5573249, Serine/arginine-rich splicing factor 2, Aedes aegypti

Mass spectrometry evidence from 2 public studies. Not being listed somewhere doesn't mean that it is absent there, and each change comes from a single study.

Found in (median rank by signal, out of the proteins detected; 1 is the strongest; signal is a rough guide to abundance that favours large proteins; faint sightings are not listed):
- Aag-2 cells	no. 260 of 1400 (1 study)
- Aag-2 cells (Aedes aegypti with Chikungunya virus)	no. 250 of 1300 (1 study)
- midgut	no. 1000 of 2900 (1 study)